== Cavia porcellus Protein S100 (S100A11) [H0VFB0] ==

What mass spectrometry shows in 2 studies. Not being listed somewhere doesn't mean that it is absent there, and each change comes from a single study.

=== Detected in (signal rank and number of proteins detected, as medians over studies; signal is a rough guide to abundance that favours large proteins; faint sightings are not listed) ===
* sclera  #1600 of 6100 (1 study)
* choroid  #1900 of 6700 (1 study)

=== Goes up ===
* aortic constriction plus isoproterenol heart failure vs sham control — left ventricle free wall of guinea pig hearts — 1.4-fold (n=4)

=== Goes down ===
* albino vs pigmented guinea pigs, both hyperopic — retina of postnatal day 14 guinea pigs — 1.6-fold